HECT and RLD domain containing E3 ubiquitin protein ligase family member 6 (HERC6), Bos taurus [F1N7C1]

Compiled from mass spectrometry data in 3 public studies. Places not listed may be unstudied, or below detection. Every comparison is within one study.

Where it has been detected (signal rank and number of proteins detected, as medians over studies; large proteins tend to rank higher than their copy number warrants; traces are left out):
MDBK cells (Bos taurus with Caprine alphaherpesvirus 1)  no. 820 of 3100 (1 study)
MDBK cells  no. 1500 of 3100 (1 study)
granulosa cells  no. 2100 of 4100 (1 study)
myoblasts  no. 3200 of 4800 (1 study)